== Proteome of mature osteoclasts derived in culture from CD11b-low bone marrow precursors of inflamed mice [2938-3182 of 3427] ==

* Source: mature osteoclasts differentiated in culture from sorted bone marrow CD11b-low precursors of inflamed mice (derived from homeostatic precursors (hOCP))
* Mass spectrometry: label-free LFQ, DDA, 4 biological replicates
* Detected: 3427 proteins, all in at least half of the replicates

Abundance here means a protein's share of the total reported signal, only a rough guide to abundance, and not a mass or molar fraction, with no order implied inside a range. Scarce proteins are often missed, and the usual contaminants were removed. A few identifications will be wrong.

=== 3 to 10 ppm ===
* Acaca Acetyl-CoA carboxylase 1
* Acbd5 Acyl-CoA-binding domain-containing protein 5
* Acsl3 Fatty acid CoA ligase Acsl3
* Actbl2 Beta-actin-like protein 2
* Akap10 A-kinase anchor protein 10, mitochondrial
* Aldh1l1 Cytosolic 10-formyltetrahydrofolate dehydrogenase
* Amdhd2 N-acetylglucosamine-6-phosphate deacetylase
* Ap1s1 AP-1 complex subunit sigma-1A
* Apbb1 Amyloid beta precursor protein binding family B member 1
* Arhgap4 Rho GTPase activating protein 4
* As3mt Arsenite methyltransferase
* Ate1 Arginyl-tRNA--protein transferase 1
* Atg4b Cysteine protease ATG4B
* Babam2 BRISC and BRCA1-A complex member 2
* Bccip BRCA2 and CDKN1A-interacting protein
* Bsn Protein bassoon
* Btaf1 B-TFIID TATA-box binding protein associated factor 1
* Carm1 Histone-arginine methyltransferase CARM1
* Casp1 Caspase-1
* Cblb E3 ubiquitin-protein ligase CBL-B
* Ccdc86 Coiled-coil domain-containing protein 86
* Ccnt1 Cyclin-T1
* Ccz1 Vacuolar fusion protein CCZ1 homolog
* Cdc73 Parafibromin
* Cdk18 Cyclin-dependent kinase 18
* Cdk4 Cyclin-dependent kinase 4
* Cemip2 Cell surface hyaluronidase
* Cfl2 Cofilin-2
* Chmp6 Charged multivesicular body protein 6
* Cln8 Protein CLN8
* Cog3 Conserved oligomeric Golgi complex subunit 3
* Cog8 Conserved oligomeric Golgi complex subunit 8
* Cops7b COP9 signalosome complex subunit 7b
* Cox10 Protoheme IX farnesyltransferase, mitochondrial
* Cpsf4 Cleavage and polyadenylation specificity factor subunit 4
* Crnkl1 Crooked neck-like protein 1
* Cstf2t Cleavage stimulation factor subunit 2 tau variant
* Custos Protein CUSTOS
* Cwf19l1 CWF19-like protein 1
* Dctn5 Dynactin subunit 5
* Dcun1d1 DCN1-like protein 1
* Ddx24 ATP-dependent RNA helicase DDX24
* Ddx47 Probable ATP-dependent RNA helicase DDX47
* Ddx52 Probable ATP-dependent RNA helicase DDX52
* Dennd4c DENN domain-containing protein 4C
* Dhdh Trans-1,2-dihydrobenzene-1,2-diol dehydrogenase
* Dhx30 ATP-dependent RNA helicase DHX30
* Dhx8 ATP-dependent RNA helicase DHX8
* Dicer1 Endoribonuclease Dicer
* Dimt1 Dimethyladenosine transferase
* Dlgap4 Disks large-associated protein 4
* Edc3 Enhancer of mRNA-decapping protein 3
* Ehbp1l1 EH domain-binding protein 1-like protein 1
* Eif4e2 Eukaryotic translation initiation factor 4E type 2
* Eloa Elongin-A
* Elp2 Elongator complex protein 2
* Erbin Erbin
* Evi2b Protein EVI2B
* Evl Ena/VASP-like protein
* Exoc1 Exocyst complex component 1
* Exoc3 Exocyst complex component 3
* Exoc6b Exocyst complex component 6B
* Exog Nuclease EXOG, mitochondrial
* Exosc8 Exosome complex component RRP43
* Fars2 Phenylalanine--tRNA ligase, mitochondrial
* Gale UDP-glucose 4-epimerase
* Galnt6 Polypeptide N-acetylgalactosaminyltransferase 6
* Gatm Glycine amidinotransferase, mitochondrial
* Golga3 Golgin subfamily A member 3
* Golph3 Golgi phosphoprotein 3
* Grhpr Glyoxylate reductase/hydroxypyruvate reductase
* Gsk3a Glycogen synthase kinase-3 alpha
* Gtf3c1 General transcription factor 3C polypeptide 1
* Gtf3c3 General transcription factor IIIC, polypeptide 3
* Gtpbp10 GTP-binding protein 10
* Gvin1 Interferon-induced very large GTPase 1
* Hbs1l HBS1-like protein
* Hck Tyrosine-protein kinase HCK
* Heatr5b HEAT repeat-containing protein 5B
* Herc1 HECT-type E3 ubiquitin transferase
* Hsd3b7 3 beta-hydroxysteroid dehydrogenase type 7
* Iah1 Isoamyl acetate-hydrolyzing esterase 1 homolog
* Iap IgE-binding protein
* Iba57 Iron-sulfur cluster assembly factor IBA57, mitochondrial
* Idua Alpha-L-iduronidase
* Ifi35 Interferon-induced 35 kDa protein homolog
* Ints14 Integrator complex subunit 14
* Ints9 Integrator complex subunit 9
* Ipo11 Importin-11
* Isca2 Iron-sulfur cluster assembly 2 homolog, mitochondrial
* Itfg1 T-cell immunomodulatory protein
* Itga6 Integrin alpha-6
* Itpr3 Inositol 1,4,5-trisphosphate-gated calcium channel ITPR3
* Jarid2 Protein Jumonji
* Kif2a Kinesin-like protein KIF2A
* Lipe Hormone-sensitive lipase
* Lpcat3 Lysophospholipid acyltransferase 5
* Macrod1 ADP-ribose glycohydrolase MACROD1
* Maoa Amine oxidase [flavin-containing] A
* Mark2 Serine/threonine-protein kinase MARK2
* Mbd3 Methyl-CpG-binding domain protein 3
* Mcmbp Mini-chromosome maintenance complex-binding protein
* Mdc1 Mediator of DNA damage checkpoint protein 1
* Mdp1 Magnesium-dependent phosphatase 1
* Mepce 7SK snRNA methylphosphate capping enzyme
* Mettl1 tRNA (guanine-N(7)-)-methyltransferase
* Micu2 Calcium uptake protein 2, mitochondrial
* Mlycd Malonyl-CoA decarboxylase, mitochondrial
* Mob4 MOB-like protein phocein
* Mpeg1 Macrophage-expressed gene 1 protein
* Mre11 Double-strand break repair protein MRE11
* Mst1r Macrophage-stimulating protein receptor
* mt-Nd2 NADH-ubiquinone oxidoreductase chain 2
* Myh1 Myosin-1
* Naa80 N-alpha-acetyltransferase 80
* Naaa N-acylethanolamine-hydrolyzing acid amidase
* Ncapd2 Condensin complex subunit 1
* Ndrg1 Protein NDRG1
* Ndufaf1 Complex I intermediate-associated protein 30, mitochondrial
* Ndufaf3 NADH dehydrogenase [ubiquinone] 1 alpha subcomplex assembly factor 3
* Nek7 Serine/threonine-protein kinase Nek7
* Nemf Ribosome quality control complex subunit NEMF
* Ngdn Neuroguidin
* Niban1 Protein Niban 1
* Nkiras2 NF-kappa-B inhibitor-interacting Ras-like protein 2
* Nle1 Notchless protein homolog 1
* Nme3 Nucleoside diphosphate kinase 3
* Nol7 U3 small nucleolar RNA-associated protein NOL7
* Nos1ap Carboxyl-terminal PDZ ligand of neuronal nitric oxide synthase protein
* Nosip Nitric oxide synthase-interacting protein
* Nt5c3a Cytosolic 5'-nucleotidase 3A
* Nup85 Nuclear pore complex protein Nup85
* Nup88 Nuclear pore complex protein Nup88
* Nvl Nuclear valosin-containing protein-like
* Pafah1b3 Platelet-activating factor acetylhydrolase IB subunit alpha1
* Pak1 Serine/threonine-protein kinase PAK 1
* Papola Poly(A) polymerase alpha
* Parn Poly(A)-specific ribonuclease PARN
* Pea15 Astrocytic phosphoprotein PEA-15
* Pik3c3 Phosphatidylinositol 3-kinase catalytic subunit type 3
* Pla2g4a Cytosolic phospholipase A2
* Plek Pleckstrin
* Pold2 DNA polymerase delta subunit 2
* Polr1g DNA-directed RNA polymerase I subunit RPA34
* Polr2i DNA-directed RNA polymerase II subunit RPB9
* Ppfibp1 Liprin-beta-1
* Ppic Peptidyl-prolyl cis-trans isomerase C
* Ppm1f Protein phosphatase 1F
* Ppp1r8 Nuclear inhibitor of protein phosphatase 1
* Ppp2r5e Serine/threonine-protein phosphatase 2A 56 kDa regulatory subunit epsilon isoform
* Praf2 PRA1 family protein 2
* Prmt7 Protein arginine N-methyltransferase 7
* Prpf38a Pre-mRNA-splicing factor 38A
* Psd4 PH and SEC7 domain-containing protein 4
* Psph Phosphoserine phosphatase
* Pum1 Pumilio homolog 1
* Pus1 Pseudouridylate synthase 1 homolog
* Pus7 Pseudouridylate synthase 7 homolog
* Pwp1 Periodic tryptophan protein 1 homolog
* Q91V76 Ester hydrolase C11orf54 homolog
* Qrsl1 Glutamyl-tRNA(Gln) amidotransferase subunit A, mitochondrial
* Qsox2 Sulfhydryl oxidase 2
* Qtrt1 Queuine tRNA-ribosyltransferase catalytic subunit 1
* Rab11fip1 Rab11 family-interacting protein 1
* Rabggtb Geranylgeranyl transferase type-2 subunit beta
* Ralgapb Ral GTPase-activating protein subunit beta
* Rap1gds1 Rap1 GTPase-GDP dissociation stimulator 1
* Rasa3 Ras GTPase-activating protein 3
* Rasal2 RAS protein activator like 2
* Rbbp6 E3 ubiquitin-protein ligase RBBP6
* Rbm45 RNA-binding protein 45
* Rbmx RNA-binding motif protein, X chromosome
* Reps1 RalBP1-associated Eps domain-containing protein 1
* Rhot2 Mitochondrial Rho GTPase 2
* Rilpl1 RILP-like protein 1
* Rilpl2 RILP-like protein 2
* Riok3 Serine/threonine-protein kinase RIO3
* Rnf13 E3 ubiquitin-protein ligase RNF13
* Rpl37 Large ribosomal subunit protein eL37
* Rptor Regulatory-associated protein of mTOR
* Rrp8 Ribosomal RNA-processing protein 8
* Rwdd1 RWD domain-containing protein 1
* Sacs Sacsin
* Sema4d Semaphorin-4D
* Senp3 Sentrin-specific protease 3
* Serpinb1a Leukocyte elastase inhibitor A
* Shc1 SHC-transforming protein 1
* Skic3 Superkiller complex protein 3
* Slc25a22 Mitochondrial glutamate carrier 1
* Slc43a2 Large neutral amino acids transporter small subunit 4
* Slc4a1ap Solute carrier family 4 (anion exchanger), member 1, adaptor protein
* Snx18 Sorting nexin-18
* Sp1 Transcription factor Sp1
* Srfbp1 Serum response factor-binding protein 1
* Srp19 Signal recognition particle 19 kDa protein
* Stambpl1 AMSH-like protease
* Strn Striatin
* Stx18 Syntaxin-18
* Stxbp5 Syntaxin-binding protein 5
* Sumo3 Small ubiquitin-related modifier 3
* Supv3l1 ATP-dependent RNA helicase SUPV3L1, mitochondrial
* Surf1 Surfeit locus protein 1
* Suz12 Polycomb protein Suz12
* Tacc1 Transforming acidic coiled-coil-containing protein 1
* Tarbp1 tRNA (guanosine(18)-2'-O)-methyltransferase TARBP1
* Tbcd Tubulin-specific chaperone D
* Tfam Transcription factor A, mitochondrial
* Tmem126a Transmembrane protein 126A
* Tmtc3 Protein O-mannosyl-transferase TMTC3
* Tprn Taperin
* Trabd TraB domain-containing protein
* Traf2 TNF receptor-associated factor 2
* Trappc12 Trafficking protein particle complex subunit 12
* Trappc4 Trafficking protein particle complex subunit 4
* Trappc6b Trafficking protein particle complex subunit 6B
* Trmt1 tRNA (guanine(26)-N(2))-dimethyltransferase
* Tubg2/Tubg1 Tubulin gamma-2 chain
* Tut4 Terminal uridylyltransferase 4
* Tut7 Terminal uridylyltransferase 7
* Txn2 Thioredoxin, mitochondrial
* Txnrd2 Thioredoxin reductase 2, mitochondrial
* Uba6 Ubiquitin-like modifier-activating enzyme 6
* Ubl4a Ubiquitin-like protein 4A
* Uhrf1 E3 ubiquitin-protein ligase UHRF1
* Uhrf2 E3 ubiquitin-protein ligase UHRF2
* Unc13d Protein unc-13 homolog D
* Uxs1 UDP-glucuronic acid decarboxylase 1
* Vcpip1 Deubiquitinating protein VCPIP1
* Vps16 Vacuolar protein sorting-associated protein 16 homolog
* Vps33a Vacuolar protein sorting-associated protein 33A
* Vps51 Vacuolar protein sorting-associated protein 51 homolog
* Vrk2 Serine/threonine-protein kinase VRK2
* Wac WW domain-containing adapter protein with coiled-coil
* Wdfy2 WD repeat and FYVE domain-containing protein 2
* Wdr33 pre-mRNA 3' end processing protein WDR33
* Wnk1 Serine/threonine-protein kinase WNK1
* Wwp2 NEDD4-like E3 ubiquitin-protein ligase WWP2
* Xpo5 Exportin-5
* Xpot Exportin-T
* Xylb Xylulose kinase
* Ylpm1 YLP motif-containing protein 1
* Zdhhc13 Palmitoyltransferase ZDHHC13
* Zdhhc21 Palmitoyltransferase ZDHHC21
* Znf622 Cytoplasmic 60S subunit biogenesis factor ZNF622
* Zng1 Zinc-regulated GTPase metalloprotein activator 1